**Bos taurus RAI14 Retinoic acid induced 14 [F1N0H4]**

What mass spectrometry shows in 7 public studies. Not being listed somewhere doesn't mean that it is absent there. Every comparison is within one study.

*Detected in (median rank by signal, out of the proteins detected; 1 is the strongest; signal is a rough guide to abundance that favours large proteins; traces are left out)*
- myoblasts [#930 of 4800 (1 study)]
- granulosa cells [#1000 of 4100 (1 study)]
- arcuate nucleus [#1200 of 4300 (1 study)]
- testis [#1400 of 4400 (1 study)]
- endometrial epithelial cells [#1100 of 1700 (1 study)]
- kidney [#2200 of 5200 (1 study)]

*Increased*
- primary bovine myoblast lines derived from skeletal muscle and expanded in culture; conventional differentiation medium vs undifferentiated myoblasts in myoblast medium: 1.6x (n=2)

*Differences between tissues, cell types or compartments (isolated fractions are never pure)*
- Bos taurus decellularized extracellular matrix; endometrium vs oviduct: 1.9x higher (n=10)